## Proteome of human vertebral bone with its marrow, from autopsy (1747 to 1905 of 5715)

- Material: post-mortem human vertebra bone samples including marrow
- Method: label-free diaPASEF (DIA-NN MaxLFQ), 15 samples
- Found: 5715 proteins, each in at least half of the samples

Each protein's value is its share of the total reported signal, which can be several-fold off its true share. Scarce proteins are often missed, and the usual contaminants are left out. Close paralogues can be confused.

{"rank": 1747, "gene": "GLIPR2", "abundance (ppm)": 78, "detected in": "15/15"}
{"rank": 1748, "gene": "RBM25", "abundance (ppm)": 78, "detected in": "15/15"}
{"rank": 1749, "gene": "NSUN2", "abundance (ppm)": 78, "detected in": "15/15"}
{"rank": 1750, "gene": "GMPPB", "abundance (ppm)": 78, "detected in": "15/15"}
{"rank": 1751, "gene": "ABCE1", "abundance (ppm)": 78, "detected in": "15/15"}
{"rank": 1752, "gene": "PCCB", "abundance (ppm)": 78, "detected in": "15/15"}
{"rank": 1753, "gene": "VAMP5", "abundance (ppm)": 78, "detected in": "15/15"}
{"rank": 1754, "gene": "CDC5L", "abundance (ppm)": 78, "detected in": "15/15"}
{"rank": 1755, "gene": "HM13", "abundance (ppm)": 78, "detected in": "15/15"}
{"rank": 1756, "gene": "TRADD", "abundance (ppm)": 78, "detected in": "15/15"}
{"rank": 1757, "gene": "TUBB2A/TUBB2B", "abundance (ppm)": 78, "detected in": "15/15"}
{"rank": 1758, "gene": "SUCLG2", "abundance (ppm)": 78, "detected in": "15/15"}
{"rank": 1759, "gene": "CDK1", "abundance (ppm)": 77, "detected in": "15/15"}
{"rank": 1760, "gene": "RBM15B", "abundance (ppm)": 77, "detected in": "14/15"}
{"rank": 1761, "gene": "PNN", "abundance (ppm)": 77, "detected in": "15/15"}
{"rank": 1762, "gene": "ELOC", "abundance (ppm)": 77, "detected in": "15/15"}
{"rank": 1763, "gene": "UBQLN1", "abundance (ppm)": 77, "detected in": "15/15"}
{"rank": 1764, "gene": "MCU", "abundance (ppm)": 77, "detected in": "15/15"}
{"rank": 1765, "gene": "SEC61B", "abundance (ppm)": 77, "detected in": "15/15"}
{"rank": 1766, "gene": "PDS5A", "abundance (ppm)": 77, "detected in": "15/15"}
{"rank": 1767, "gene": "CHRAC1", "abundance (ppm)": 77, "detected in": "15/15"}
{"rank": 1768, "gene": "RBM17", "abundance (ppm)": 77, "detected in": "15/15"}
{"rank": 1769, "gene": "LRRFIP1", "abundance (ppm)": 76, "detected in": "15/15"}
{"rank": 1770, "gene": "PSMF1", "abundance (ppm)": 76, "detected in": "15/15"}
{"rank": 1771, "gene": "MTDH", "abundance (ppm)": 76, "detected in": "15/15"}
{"rank": 1772, "gene": "KPNA2", "abundance (ppm)": 76, "detected in": "15/15"}
{"rank": 1773, "gene": "ETHE1", "abundance (ppm)": 76, "detected in": "15/15"}
{"rank": 1774, "gene": "YY1", "abundance (ppm)": 76, "detected in": "15/15"}
{"rank": 1775, "gene": "ENPP4", "abundance (ppm)": 76, "detected in": "14/15"}
{"rank": 1776, "gene": "FARSA", "abundance (ppm)": 76, "detected in": "15/15"}
{"rank": 1777, "gene": "AFG3L2", "abundance (ppm)": 76, "detected in": "15/15"}
{"rank": 1778, "gene": "USP7", "abundance (ppm)": 76, "detected in": "15/15"}
{"rank": 1779, "gene": "EIF5B", "abundance (ppm)": 76, "detected in": "15/15"}
{"rank": 1780, "gene": "ESYT2", "abundance (ppm)": 76, "detected in": "15/15"}
{"rank": 1781, "gene": "GTF2F2", "abundance (ppm)": 76, "detected in": "15/15"}
{"rank": 1782, "gene": "RPL37A", "abundance (ppm)": 76, "detected in": "15/15"}
{"rank": 1783, "gene": "TIPRL", "abundance (ppm)": 76, "detected in": "15/15"}
{"rank": 1784, "gene": "PROS1", "abundance (ppm)": 75, "detected in": "15/15"}
{"rank": 1785, "gene": "MAP2K2", "abundance (ppm)": 75, "detected in": "15/15"}
{"rank": 1786, "gene": "SH3GLB1", "abundance (ppm)": 75, "detected in": "15/15"}
{"rank": 1787, "gene": "IGF2R", "abundance (ppm)": 75, "detected in": "15/15"}
{"rank": 1788, "gene": "SMS", "abundance (ppm)": 75, "detected in": "15/15"}
{"rank": 1789, "gene": "UBE2D2", "abundance (ppm)": 75, "detected in": "14/15"}
{"rank": 1790, "gene": "WNK1", "abundance (ppm)": 75, "detected in": "15/15"}
{"rank": 1791, "gene": "FCER1G", "abundance (ppm)": 75, "detected in": "15/15"}
{"rank": 1792, "gene": "TFAM", "abundance (ppm)": 75, "detected in": "15/15"}
{"rank": 1793, "gene": "NACA", "abundance (ppm)": 75, "detected in": "15/15"}
{"rank": 1794, "gene": "NQO2", "abundance (ppm)": 75, "detected in": "15/15"}
{"rank": 1795, "gene": "TAOK3", "abundance (ppm)": 75, "detected in": "15/15"}
{"rank": 1796, "gene": "FBXO7", "abundance (ppm)": 75, "detected in": "15/15"}
{"rank": 1797, "gene": "PLPBP", "abundance (ppm)": 75, "detected in": "15/15"}
{"rank": 1798, "gene": "HCLS1", "abundance (ppm)": 75, "detected in": "15/15"}
{"rank": 1799, "gene": "YKT6", "abundance (ppm)": 75, "detected in": "15/15"}
{"rank": 1800, "gene": "BMP8B/BMP8A", "abundance (ppm)": 75, "detected in": "14/15"}
{"rank": 1801, "gene": "LIPE", "abundance (ppm)": 75, "detected in": "15/15"}
{"rank": 1802, "gene": "AMPD2", "abundance (ppm)": 75, "detected in": "15/15"}
{"rank": 1803, "gene": "ERLIN2", "abundance (ppm)": 75, "detected in": "15/15"}
{"rank": 1804, "gene": "DNAJC3", "abundance (ppm)": 75, "detected in": "15/15"}
{"rank": 1805, "gene": "GPS1", "abundance (ppm)": 75, "detected in": "15/15"}
{"rank": 1806, "gene": "LNPK", "abundance (ppm)": 75, "detected in": "15/15"}
{"rank": 1807, "gene": "C5", "abundance (ppm)": 74, "detected in": "15/15"}
{"rank": 1808, "gene": "ETFDH", "abundance (ppm)": 74, "detected in": "15/15"}
{"rank": 1809, "gene": "CYP2D7/CYP2D6", "abundance (ppm)": 74, "detected in": "15/15"}
{"rank": 1810, "gene": "UBTF", "abundance (ppm)": 74, "detected in": "15/15"}
{"rank": 1811, "gene": "GSDMD", "abundance (ppm)": 74, "detected in": "15/15"}
{"rank": 1812, "gene": "ARAP1", "abundance (ppm)": 74, "detected in": "15/15"}
{"rank": 1813, "gene": "ADA2", "abundance (ppm)": 74, "detected in": "15/15"}
{"rank": 1814, "gene": "SIPA1", "abundance (ppm)": 74, "detected in": "15/15"}
{"rank": 1815, "gene": "DR1", "abundance (ppm)": 74, "detected in": "15/15"}
{"rank": 1816, "gene": "CPPED1", "abundance (ppm)": 74, "detected in": "15/15"}
{"rank": 1817, "gene": "CDC27", "abundance (ppm)": 74, "detected in": "15/15"}
{"rank": 1818, "gene": "HGS", "abundance (ppm)": 74, "detected in": "15/15"}
{"rank": 1819, "gene": "SPCS2", "abundance (ppm)": 74, "detected in": "15/15"}
{"rank": 1820, "gene": "EIF4G2", "abundance (ppm)": 73, "detected in": "15/15"}
{"rank": 1821, "gene": "FAM186A", "abundance (ppm)": 73, "detected in": "14/15"}
{"rank": 1822, "gene": "ACADS", "abundance (ppm)": 73, "detected in": "15/15"}
{"rank": 1823, "gene": "TNPO1", "abundance (ppm)": 73, "detected in": "15/15"}
{"rank": 1824, "gene": "NDUFA8", "abundance (ppm)": 73, "detected in": "15/15"}
{"rank": 1825, "gene": "NOP56", "abundance (ppm)": 73, "detected in": "15/15"}
{"rank": 1826, "gene": "CYB5B", "abundance (ppm)": 73, "detected in": "15/15"}
{"rank": 1827, "gene": "MYH10", "abundance (ppm)": 73, "detected in": "15/15"}
{"rank": 1828, "gene": "ACIN1", "abundance (ppm)": 73, "detected in": "15/15"}
{"rank": 1829, "gene": "DERA", "abundance (ppm)": 73, "detected in": "15/15"}
{"rank": 1830, "gene": "NME2", "abundance (ppm)": 73, "detected in": "11/15"}
{"rank": 1831, "gene": "GLA", "abundance (ppm)": 73, "detected in": "15/15"}
{"rank": 1832, "gene": "PSME3", "abundance (ppm)": 73, "detected in": "15/15"}
{"rank": 1833, "gene": "DCTN3", "abundance (ppm)": 73, "detected in": "15/15"}
{"rank": 1834, "gene": "PRPF6", "abundance (ppm)": 73, "detected in": "15/15"}
{"rank": 1835, "gene": "AKR1E2", "abundance (ppm)": 72, "detected in": "15/15"}
{"rank": 1836, "gene": "CKAP5", "abundance (ppm)": 72, "detected in": "15/15"}
{"rank": 1837, "gene": "EVL", "abundance (ppm)": 72, "detected in": "14/15"}
{"rank": 1838, "gene": "PIN1", "abundance (ppm)": 72, "detected in": "15/15"}
{"rank": 1839, "gene": "CMBL", "abundance (ppm)": 72, "detected in": "15/15"}
{"rank": 1840, "gene": "TRMT112", "abundance (ppm)": 72, "detected in": "14/15"}
{"rank": 1841, "gene": "ANK2", "abundance (ppm)": 72, "detected in": "15/15"}
{"rank": 1842, "gene": "POLR2D", "abundance (ppm)": 72, "detected in": "15/15"}
{"rank": 1843, "gene": "TXNDC17", "abundance (ppm)": 72, "detected in": "15/15"}
{"rank": 1844, "gene": "SWAP70", "abundance (ppm)": 72, "detected in": "15/15"}
{"rank": 1845, "gene": "RAB8B", "abundance (ppm)": 72, "detected in": "15/15"}
{"rank": 1846, "gene": "TNS1", "abundance (ppm)": 72, "detected in": "15/15"}
{"rank": 1847, "gene": "RBM22", "abundance (ppm)": 72, "detected in": "14/15"}
{"rank": 1848, "gene": "SLC25A5", "abundance (ppm)": 72, "detected in": "15/15"}
{"rank": 1849, "gene": "LRBA", "abundance (ppm)": 71, "detected in": "15/15"}
{"rank": 1850, "gene": "NUDT3", "abundance (ppm)": 71, "detected in": "14/15"}
{"rank": 1851, "gene": "F2", "abundance (ppm)": 71, "detected in": "15/15"}
{"rank": 1852, "gene": "NXNL1", "abundance (ppm)": 71, "detected in": "13/15"}
{"rank": 1853, "gene": "ZFAND1", "abundance (ppm)": 71, "detected in": "15/15"}
{"rank": 1854, "gene": "CRYZ", "abundance (ppm)": 71, "detected in": "15/15"}
{"rank": 1855, "gene": "CTSA", "abundance (ppm)": 71, "detected in": "15/15"}
{"rank": 1856, "gene": "KSR1", "abundance (ppm)": 71, "detected in": "14/15"}
{"rank": 1857, "gene": "HSD17B11", "abundance (ppm)": 71, "detected in": "15/15"}
{"rank": 1858, "gene": "PPIH", "abundance (ppm)": 71, "detected in": "15/15"}
{"rank": 1859, "gene": "CNTNAP1", "abundance (ppm)": 71, "detected in": "8/15"}
{"rank": 1860, "gene": "TMOD1", "abundance (ppm)": 71, "detected in": "15/15"}
{"rank": 1861, "gene": "CWF19L1", "abundance (ppm)": 71, "detected in": "15/15"}
{"rank": 1862, "gene": "DPY30", "abundance (ppm)": 71, "detected in": "15/15"}
{"rank": 1863, "gene": "CDCA2", "abundance (ppm)": 71, "detected in": "15/15"}
{"rank": 1864, "gene": "XPOT", "abundance (ppm)": 71, "detected in": "15/15"}
{"rank": 1865, "gene": "UBA7", "abundance (ppm)": 71, "detected in": "15/15"}
{"rank": 1866, "gene": "QSOX1", "abundance (ppm)": 70, "detected in": "15/15"}
{"rank": 1867, "gene": "MTCH2", "abundance (ppm)": 70, "detected in": "15/15"}
{"rank": 1868, "gene": "RNF40", "abundance (ppm)": 70, "detected in": "15/15"}
{"rank": 1869, "gene": "EIF2S2", "abundance (ppm)": 70, "detected in": "15/15"}
{"rank": 1870, "gene": "ENO2", "abundance (ppm)": 70, "detected in": "15/15"}
{"rank": 1871, "gene": "IAH1", "abundance (ppm)": 70, "detected in": "15/15"}
{"rank": 1872, "gene": "URM1", "abundance (ppm)": 70, "detected in": "15/15"}
{"rank": 1873, "gene": "HSDL2", "abundance (ppm)": 70, "detected in": "15/15"}
{"rank": 1874, "gene": "SART3", "abundance (ppm)": 70, "detected in": "15/15"}
{"rank": 1875, "gene": "NDUFC2", "abundance (ppm)": 70, "detected in": "14/15"}
{"rank": 1876, "gene": "F11R", "abundance (ppm)": 70, "detected in": "15/15"}
{"rank": 1877, "gene": "SMARCC2", "abundance (ppm)": 70, "detected in": "15/15"}
{"rank": 1878, "gene": "ABCB10", "abundance (ppm)": 70, "detected in": "15/15"}
{"rank": 1879, "gene": "RAB6A", "abundance (ppm)": 70, "detected in": "15/15"}
{"rank": 1880, "gene": "VAMP7", "abundance (ppm)": 70, "detected in": "15/15"}
{"rank": 1881, "gene": "PAXX", "abundance (ppm)": 70, "detected in": "15/15"}
{"rank": 1882, "gene": "DDX6", "abundance (ppm)": 70, "detected in": "15/15"}
{"rank": 1883, "gene": "IFI16", "abundance (ppm)": 70, "detected in": "15/15"}
{"rank": 1884, "gene": "AP2S1", "abundance (ppm)": 70, "detected in": "15/15"}
{"rank": 1885, "gene": "NAPG", "abundance (ppm)": 70, "detected in": "15/15"}
{"rank": 1886, "gene": "TMEM205", "abundance (ppm)": 70, "detected in": "15/15"}
{"rank": 1887, "gene": "TRAPPC5", "abundance (ppm)": 70, "detected in": "15/15"}
{"rank": 1888, "gene": "BCHE", "abundance (ppm)": 70, "detected in": "14/15"}
{"rank": 1889, "gene": "SLC44A2", "abundance (ppm)": 70, "detected in": "15/15"}
{"rank": 1890, "gene": "LETM1", "abundance (ppm)": 70, "detected in": "15/15"}
{"rank": 1891, "gene": "RPA3", "abundance (ppm)": 70, "detected in": "15/15"}
{"rank": 1892, "gene": "BLMH", "abundance (ppm)": 69, "detected in": "15/15"}
{"rank": 1893, "gene": "ALDH7A1", "abundance (ppm)": 69, "detected in": "15/15"}
{"rank": 1894, "gene": "FKBP3", "abundance (ppm)": 69, "detected in": "15/15"}
{"rank": 1895, "gene": "CDK6", "abundance (ppm)": 69, "detected in": "15/15"}
{"rank": 1896, "gene": "CYP4F3", "abundance (ppm)": 69, "detected in": "15/15"}
{"rank": 1897, "gene": "MRPL37", "abundance (ppm)": 69, "detected in": "15/15"}
{"rank": 1898, "gene": "BOLA2", "abundance (ppm)": 69, "detected in": "15/15"}
{"rank": 1899, "gene": "SMU1", "abundance (ppm)": 69, "detected in": "15/15"}
{"rank": 1900, "gene": "COPS2", "abundance (ppm)": 69, "detected in": "15/15"}
{"rank": 1901, "gene": "RAB33B", "abundance (ppm)": 69, "detected in": "15/15"}
{"rank": 1902, "gene": "USP9X", "abundance (ppm)": 69, "detected in": "15/15"}
{"rank": 1903, "gene": "CRELD2", "abundance (ppm)": 69, "detected in": "15/15"}
{"rank": 1904, "gene": "SH3BP1", "abundance (ppm)": 69, "detected in": "15/15"}
{"rank": 1905, "gene": "SLC4A7", "abundance (ppm)": 69, "detected in": "15/15"}